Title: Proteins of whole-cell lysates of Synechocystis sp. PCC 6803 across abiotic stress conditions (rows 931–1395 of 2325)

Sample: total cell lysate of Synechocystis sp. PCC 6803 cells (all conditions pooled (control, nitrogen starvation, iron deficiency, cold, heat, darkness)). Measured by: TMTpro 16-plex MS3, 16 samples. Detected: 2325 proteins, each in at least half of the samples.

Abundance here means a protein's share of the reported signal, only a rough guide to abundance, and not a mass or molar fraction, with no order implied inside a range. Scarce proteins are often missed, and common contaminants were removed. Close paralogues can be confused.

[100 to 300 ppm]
adk2 (Adenylate kinase 2); aroE (Shikimate dehydrogenase (NADP(+))); bioB (Biotin synthase); bioU ((S)-8-amino-7-oxononanoate synthase BioU); btpA (Photosystem I biogenesis protein BtpA); ccmO (Carboxysome assembly protein CcmO); ccmP (Carboxysome shell protein CcmP); cpcS1 (Chromophore lyase CpcS/CpeS 1); cysE (Serine acetyltransferase); cysH (Phosphoadenosine 5'-phosphosulfate reductase); dspA (Drug sensory protein A); fabZ (3-hydroxyacyl-[acyl-carrier-protein] dehydratase FabZ); folB (Probable dihydroneopterin aldolase); ggt (Glutathione hydrolase proenzyme); glsA (Glutaminase); hemA (Glutamyl-tRNA reductase); hisI (Histidine biosynthesis bifunctional protein HisIE); hisS (Histidine--tRNA ligase); ispF (2-C-methyl-D-erythritol 2,4-cyclodiphosphate synthase); kaiB3 (Circadian clock protein KaiB3); kdpB (Potassium-transporting ATPase ATP-binding subunit); malQ (4-alpha-glucanotransferase); msrA1 (Peptide methionine sulfoxide reductase MsrA 1).
murA (UDP-N-acetylglucosamine 1-carboxyvinyltransferase); ndhB (NAD(P)H-quinone oxidoreductase subunit 2); nusB (Transcription antitermination protein NusB); psbE (Cytochrome b559 subunit alpha); psbP (CyanoP); pta (Phosphate acetyltransferase); purK (N5-carboxyaminoimidazole ribonucleotide synthase); purM (Phosphoribosylformylglycinamidine cyclo-ligase); pyrF (Orotidine 5'-phosphate decarboxylase); queD (6-carboxy-5,6,7,8-tetrahydropterin synthase); recR (Recombination protein RecR); rimO (Ribosomal protein uS12 methylthiotransferase RimO); rlmN (Probable dual-specificity RNA methyltransferase RlmN); rnhA (Ribonuclease HI); rpmE (Large ribosomal subunit protein bL31); rsmH (Ribosomal RNA small subunit methyltransferase H); sfsA (Sugar fermentation stimulation protein homolog); sigC (Probable RNA polymerase sigma-C factor); sll0007 (Sll0007 protein); sll0042 (methyl-accepting chemotaxis protein for positive phototaxis); sll0066 (unknown protein); sll0068 (unknown protein); sll0096 (Sll0096 protein).
sll0162 (Sll0162 protein); sll0172 (periplasmic protein, function unknown); sll0208 (Aldehyde decarbonylase); sll0267 (unknown protein); sll0274 (Sll0274 protein); sll0301 (Sll0301 protein); sll0306 (RNA polymerase group 2 sigma factor); sll0325 (Sll0325 protein); sll0335 (Uncharacterized protein sll0335); sll0414 (Sll0414 protein); sll0456 (Sll0456 protein); sll0497 (Sll0497 protein); sll0499 (Sll0499 protein); sll0585 (Sll0585 protein); sll0630 (unknown protein); sll0645 (unknown protein); sll0647 (unknown protein); sll0654 (alkaline phosphatase); sll0740 (Sll0740 protein); sll0813 (cytochrome c oxidase subunit II); sll0854 (Sll0854 protein); sll0887 (putative modulator of DNA gyrase); sll0912 (ABC transporter ATP binding protein).
sll0921 (two-component response regulator NarL subfamily); sll1009 (unknown protein); sll1054 (Sll1054 protein); sll1064 (Sll1064 protein); sll1220 (putative diaphorase subunit of the bidirectional hydrogenase); sll1222 (Sll1222 protein); sll1239 (unknown protein); sll1258 (dCTP deaminase); sll1273 (unknown protein); sll1371 (cAMP receptor protein, essential for motility); sll1390 (Sll1390 protein); sll1395 (dTDP-6-deoxy-L-mannose-dehydrogenase); sll1426 (unknown protein); sll1456 (unknown protein); sll1466 (probable glycosyltransferase); sll1495 (Sll1495 protein); sll1514 (16.6 kDa small heat shock protein, molecular chaperone); sll1516 (Sll1516 protein); sll1537 (similar to mutator MutT protein); sll1541 (Apocarotenoid-15,15'-oxygenase); sll1555 (two-component hybrid sensor and regulator); sll1568 (fibrillin); sll1612 (folylpolyglutamate synthase).
sll1640 (Sll1640 protein); sll1667 (periplasmic protein, similar to mitochondrial outer membrane 72K protein); sll1673 (two-component response regulator); sll1680 (peptide-methionine (R)-S-oxide reductase); sll1739 (unknown protein); sll1769 (Thylakoid protein sll1769); sll1773 (Putative quercetin 2,3-dioxygenase sll1773); sll1854 (exodeoxyribonuclease III); sll1891 (unknown protein); sll1938 (Sll1938 protein); sll1956 (Sll1956 protein); sll2002 (Sll2002 protein); sll5066 (probable plasmid partitioning protein, ParA family); sll5075 (Sll5075 protein); sll7043 (unknown protein); sll7066 (unknown protein); slr0056 (chlorophyll a synthase); slr0147 (Slr0147 protein); slr0162 (a part of pilC, pilin biogenesis protein, required for twitching motility); slr0163 (a part of pilC, pilin biogenesis protein, required for twitching motility); slr0242 (bacterioferritin comigratory protein homolog); slr0315 (probable oxidoreductase); slr0326 (Slr0326 protein).
slr0362 (Slr0362 protein); slr0468 (unknown protein); slr0541 (probable amidotransferase); slr0569 (unknown protein); slr0580 (aluminum resistance protein homolog); slr0624 (UDP-N-acetylglucosamine 2-epimerase); slr0626 (probable glycosyltransferase); slr0709 (RutC family protein slr0709); slr0739 (geranylgeranyl pyrophosphate synthase); slr0765 (Slr0765 protein); slr0818 (Slr0818 protein); slr0836 (dTDP-glucose 4,6-dehydratase); slr0864 (ATP-binding protein of ABC transporter); slr1042 (two-component response regulator CheY subfamily); slr1063 (probable glycosyltransferase); slr1064 (probable glycosyltransferase); slr1071 (unknown protein); slr1073 (unknown protein); slr1116 (Slr1116 protein); slr1173 (Slr1173 protein); slr1247 (phosphate-binding periplasmic protein precursor (PBP)); slr1258 (unknown protein); slr1276 (Slr1276 protein).
slr1302 (protein involved in constitutive low affinity CO2 uptake); slr1393 (phytochrome-like protein, two-component sensor histidine kinase); slr1406 (periplasmic protein, function unknown); slr1419 (Uncharacterized SufE-like protein slr1419); slr1437 (unknown protein); slr1444 (Slr1444 protein); slr1448 (fructokinase); slr1501 (probable acetyltransferase); slr1537 (unknown protein); slr1563 (Probable ketoamine kinase slr1563); slr1588 (two-component transcription regulator); slr1597 (chromosome partitioning ATPase, ParA family); slr1612 (Slr1612 protein); slr1618 (unknown protein); slr1658 (unknown protein); slr1659 (Slr1659 protein); slr1668 (periplasmic protein, function unknown (target gene of sycrp1)); slr1724 (Slr1724 protein); slr1784 (biliverdin reductase); slr1861 (probable sigma regulatory factor); slr1877 (2-hydroxyhepta-2,4-diene-1,7-dioate isomerase); slr1880 (Slr1880 protein); slr1933 (dTDP-4-dehydrorhamnose 3,5-epimerase).
slr1968 (unknown protein); slr1970 (Slr1970 protein); slr1983 (two-component hybrid sensor and regulator); slr2000 (Slr2000 protein); slr2043 (zinc transport system substrate-binding protein); slr2084 (Slr2084 protein); slr6110 (putative signalling protein); slr7073 (Slr7073 protein); smpB (SsrA-binding protein); speB1 (N(1)-aminopropylagmatine ureohydrolase); spkC (Serine/threonine-protein kinase C); spkF (Serine/threonine-protein kinase F); spoT (Probable guanosine-3',5'-bis(diphosphate) 3'-pyrophosphohydrolase); ssl0352 (Ssl0352 protein); ssl1972 (UPF0367 protein ssl1972); ssl2667 (an assembly factor for iron-sulfur culsters); thiE (Thiamine-phosphate synthase); thrB (Homoserine kinase); txlA (Thiol:disulfide interchange protein TxlA homolog); ureB (Urease subunit beta); ycf3 (Photosystem I assembly protein Ycf3); ydiU (Protein nucleotidyltransferase YdiU).

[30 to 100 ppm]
ackA (Acetate kinase); bioD (ATP-dependent dethiobiotin synthetase BioD); ccsB (Cytochrome c biogenesis protein CcsB); clpX (ATP-dependent Clp protease ATP-binding subunit ClpX); cry (Cryptochrome DASH); ddpX (D-alanyl-D-alanine dipeptidase); def (Peptide deformylase); ftrC (Ferredoxin-thioredoxin reductase, catalytic chain); fumC (Fumarate hydratase class II); ggtA (Osmoprotective compounds uptake ATP-binding protein GgtA); gloB (Hydroxyacylglutathione hydrolase); glpD (Glycerol-3-phosphate dehydrogenase); gmk (Guanylate kinase); gtr (Glucose transport protein).
hisF (Imidazole glycerol phosphate synthase subunit HisF); hliC (High light-inducible protein HliC); infA (Translation initiation factor IF-1); ispD (2-C-methyl-D-erythritol 4-phosphate cytidylyltransferase); ispE (4-diphosphocytidyl-2-C-methyl-D-erythritol kinase); kaiB1 (Circadian clock oscillator protein KaiB1); lepB2 (Probable signal peptidase I-2); menG (2-phytyl-1,4-naphtoquinone methyltransferase); MgdE (Monoglucosyldiacylglycerol epimerase); minC (Probable septum site-determining protein MinC); minE (Putative cell division topological specificity factor); mnmE (tRNA modification GTPase MnmE); mnmG (tRNA uridine 5-carboxymethylaminomethyl modification enzyme MnmG); moeA (Molybdopterin molybdenumtransferase).
msrA2 (Peptide methionine sulfoxide reductase MsrA 2); mutM (Formamidopyrimidine-DNA glycosylase); nadC (Probable nicotinate-nucleotide pyrophosphorylase [carboxylating]); ndhF (NAD(P)H-quinone oxidoreductase chain 5); obg (GTPase Obg); pacS (Probable copper-transporting ATPase PacS); panB (3-methyl-2-oxobutanoate hydroxymethyltransferase); pdxA (4-hydroxythreonine-4-phosphate dehydrogenase); pdxJ (Pyridoxine 5'-phosphate synthase); pfkA2 (ATP-dependent 6-phosphofructokinase 2); phaP (Phasin PhaP); pma1 (Cation-transporting ATPase pma1); prmA (Ribosomal protein L11 methyltransferase); pth (Peptidyl-tRNA hydrolase).
purE (N5-carboxyaminoimidazole ribonucleotide mutase); pxcA (Proton extrusion protein PxcA); pyrD (Dihydroorotate dehydrogenase (quinone)); queA (S-adenosylmethionine:tRNA ribosyltransferase-isomerase); rbfA (Ribosome-binding factor A); rbpA (Putative RNA-binding protein RbpA); recN (DNA repair protein RecN); ribD (Riboflavin biosynthesis protein RibD); rnc2 (Ribonuclease 3 2); rpaA (DNA-binding dual master transcriptional regulator RpaA); rpoZ (DNA-directed RNA polymerase subunit omega); rpsF (Small ribosomal subunit protein bS6); rre1 (Response regulator Rre1); rsmI (Ribosomal RNA small subunit methyltransferase I).
sasA (Adaptive-response sensory kinase SasA); sbpA (Sulfate-binding protein); secE (Protein translocase subunit SecE); secY (Protein translocase subunit SecY); sepF (Cell division protein SepF); sll0002 (penicillin-binding protein); sll0005 (Uncharacterized protein sll0005); sll0022 (unknown protein); sll0038 (positive phototaxis protein, two-component response regulator PatA subfamily); sll0045 (sucrose phosphate synthase); sll0067 (glutathione S-transferase); sll0072 (Sll0072 protein); sll0100 (Probable hydrolase sll0100); sll0108 (Putative ammonium transporter sll0108).
sll0147 (Sll0147 protein); sll0149 (Sll0149 protein); sll0182 (Uncharacterized ABC transporter ATP-binding protein sll0182); sll0216 (Sll0216 protein); sll0222 (putative purple acid phosphatase); sll0254 (probable phytoene dehydrogenase Rieske iron-sulfur component); sll0260 (UPF0053 protein sll0260); sll0283 (Sll0283 protein); sll0318 (Sll0318 protein); sll0337 (phosphate sensor, two-component sensor histidine kinase); sll0374 (urea transport system ATP-binding protein); sll0410 (Putative esterase sll0410); sll0441 (unknown protein); sll0447 (unknown protein).
sll0507 (probable cation transporter); sll0509 (similar to 5,5-P-1,P-4-tetraphosphate phosphorylase II); sll0540 (phosphate-binding protein PstS homolog); sll0558 (Ycf53-like protein); sll0572 (Sll0572 protein); sll0639 (Sll0639 protein); sll0640 (Uncharacterized transporter sll0640); sll0649 (two-component response regulator OmpR subfamily); sll0723 (unknown protein); sll0737 (Sll0737 protein); sll0752 (Sll0752 protein); sll0783 (unknown protein); sll0814 (Sll0814 protein); sll0815 (unknown protein).
sll0833 (probable oligopeptides ABC transporter permease protein); sll0858 (Sll0858 protein); sll0873 (Carboxyaminopropylagmatine decarboxylase); sll0877 (Sll0877 protein); sll0933 (Sll0933 protein); sll1004 (Sll1004 protein); sll1036 (Sll1036 protein); sll1060 (UPF0182 protein sll1060); sll1118 (UPF0145 protein sll118); sll1121 (DNA 3'-5' helicase); sll1124 (two-component sensor histidine kinase, phytochrome-like protein); sll1151 (unknown protein); sll1174 (unknown protein); sll1217 (unknown protein).
sll1224 (hydrogenase subunit of the bidirectional hydrogenase); sll1247 (Uncharacterized protein sll1247); sll1252 (Sll1252 protein); sll1253 (A-adding tRNA nucleotidyltransferase); sll1271 (probable porin); sll1283 (similar to stage II sporulation protein D); sll1286 (transcriptional regulator); sll1329 (inositol monophosphate family protein); sll1354 (single-strand-DNA-specific exonuclease RecJ); sll1365 (unknown protein); sll1366 (putative SNF2 helicase); sll1369 (putative peptidase); sll1424 (Sll1424 protein); sll1446 (Sll1446 protein).
sll1461 (Sll1461 protein); sll1462 (putative hydrogenase expression/formation protein HypE); sll1483 (Protein sll1483); sll1515 (glutamine synthetase inactivating factor IF17); sll1534 (probable glycosyltransferase); sll1538 (similar to beta-hexosaminidase a precursor); sll1546 (exopolyphosphatase); sll1563 (unknown protein); sll1582 (unknown protein); sll1601 (Sll1601 protein); sll1608 (Sll1608 protein); sll1620 (Sll1620 protein); sll1651 (hypothetical protein); sll1662 (probable prephenate dehydratase).
sll1672 (two-component hybrid sensor and regulator); sll1675 (Sll1675 protein); sll1683 (lysine decarboxylase); sll1687 (unknown protein); sll1770 (Uncharacterized protein sll1770); sll1833 (penicillin-binding protein); sll1863 (unknown protein); sll1872 (transcriptional regulator); sll1879 (Ycf55-like protein); sll1885 (unknown protein); sll1911 (Sll1911 protein); sll1913 (Sll1913 protein); sll1949 (unknown protein); sll1950 (unknown protein).
sll1979 (Sll1979 protein); sll1998 (putative transposase); sll5079 (probable short chain dehydrogenase); sll6036 (chromosome partitioning protein, ParA family); sll7062 (unknown protein); sll7078 (unknown protein); sll7085 (unknown protein); sll7087 (unknown protein); sll7089 (unknown protein); sll8004 (Sll8004 protein); slr0021 (Putative protease slr0021); slr0031 (Slr0031 protein); slr0064 (Putative RNA methyltransferase slr0064); slr0086 (similar to DnaK protein).
slr0089 (gamma-tocopherol methyltransferase); slr0093 (DnAJ-like protein slr0093); slr0105 (Slr0105 protein); slr0111 (unknown protein); slr0222 (two-component hybrid sensor and regulator); slr0236 (similar to glutathione S-transferase); slr0250 (Slr0250 protein); slr0267 (Ribosome biogenesis GTPase A); slr0298 (FraH protein homolog); slr0323 (putative alpha-mannosidase); slr0328 (Putative low molecular weight protein-tyrosine-phosphatase slr0328); slr0361 (Uncharacterized RNA pseudouridine synthase slr0361); slr0384 (sulfoquinovosyldiacylglycerol biosynthesis protein SqdX); slr0387 (cysteine desulfurase NifS).
slr0402 (dITP/XTP pyrophosphatase); slr0440 (Slr0440 protein); slr0455 (Slr0455 protein); slr0477 (phosphoribosylglycinamide formyltransferase); slr0493 (similar to mannose-1-phosphate guanylyltransferase); slr0503 (Ycf66-like protein); slr0518 (similar to alpha-L-arabinofuranosidase B); slr0581 (unknown protein); slr0634 (unknown protein); slr0699 (unknown protein); slr0719 (unknown protein); slr0734 (Slr0734 protein); slr0769 (Slr0769 protein); slr0773 (Slr0773 protein).
slr0862 (probable sugar kinase); slr0865 (Slr0865 protein); slr0918 (Methionine aminopeptidase A); slr0938 (probable UDP-N-acetylmuramyl tripeptide synthetase); slr0959 (Slr0959 protein); slr0964 (Uncharacterized protein slr0964); slr0969 (precorrin methylase); slr0971 (Slr0971 protein); slr0982 (probable polysaccharide ABC transporter ATP binding subunit); slr0983 (glucose-1-phosphate cytidylyltransferase); slr1019 (Uncharacterized isomerase slr1019); slr1024 (fibrillin); slr1035 (Slr1035 protein); slr1039 (Slr1039 protein).
slr1056 (unknown protein); slr1065 (probable glycosyltransferase); slr1072 (GDP-D-mannose dehydratase); slr1085 (probable glycosyltransferase); slr1087 (Slr1087 protein); slr1098 (Slr1098 protein); slr1100 (Slr1100 protein); slr1110 (Slr1110 protein); slr1122 (Slr1122 protein); slr1125 (probable glucosyl transferase); slr1127 (unknown protein); slr1150 (unknown protein); slr1166 (UDP-glucose:tetrahydrobiopterin glucosyltransferase); slr1177 (Slr1177 protein).
slr1189 (unknown protein); slr1194 (Slr1194 protein); slr1196 (periplasmic protein, function unknown); slr1257 (unknown protein); slr1331 (periplasmic processing protease); slr1378 (Slr1378 protein); slr1398 (unknown protein); slr1414 (two-component sensor histidine kinase); slr1420 (probable sugar kinase); slr1434 (pyridine nucleotide transhydrogenase beta subunit); slr1470 (Slr1470 protein); slr1508 (probable glycosyltransferase); slr1519 (hypothetical protein); slr1521 (GTP-binding protein).
slr1552 (unknown protein); slr1571 (unknown protein); slr1573 (Purine nucleoside phosphorylase slr1573); slr1603 (Slr1603 protein); slr1613 (Slr1613 protein); slr1644 (Slr1644 protein); slr1661 (Slr1661 protein); slr1693 (two-component response regulator PatA subfamily); slr1742 (probable cobyric acid synthase); slr1752 (Slr1752 protein); slr1760 (two-component response regulator); slr1773 (unknown protein); slr1799 (Slr1799 protein); slr1814 (Slr1814 protein).
slr1816 (Slr1816 protein); slr1870 (Slr1870 protein); slr1881 (ATP-binding subunit of the ABC-type Nat permease for neutral amino acids); slr1900 (Slr1900 protein); slr1919 (Uncharacterized protein slr1919); slr1951 (Slr1951 protein); slr1972 (Uncharacterized PIN and TRAM-domain containing protein slr1972); slr2013 (Slr2013 protein); slr2015 (type 4 pilin-like protein, essential for motility); slr2053 (putative hydrolase); slr2098 (two-component hybrid sensor and regulator); slr2123 (similar to D-3-phosphoglycerate dehydrogenase); slr5023 (Slr5023 protein); slr5051 (unknown protein).
slr5058 (Slr5058 protein); slr6097 (type I site-specific deoxyribonuclease); slr7061 (unknown protein); slr8023 (probable esterase); slr9201 (unknown protein); smc (Chromosome partition protein Smc); sml0011 (hypothetical protein); spkE (Serine/threonine-protein kinase-like protein E); ssl6023 (unknown protein); ssr0693 (unknown protein); ssr1480 (putative RNA-binding protein); suhB (Inositol-1-monophosphatase); trmFO (Methylenetetrahydrofolate--tRNA-(uracil-5-)-methyltransferase TrmFO); trpD (Anthranilate phosphoribosyltransferase).
ureA (Urease subunit gamma); ureG (Urease accessory protein UreG).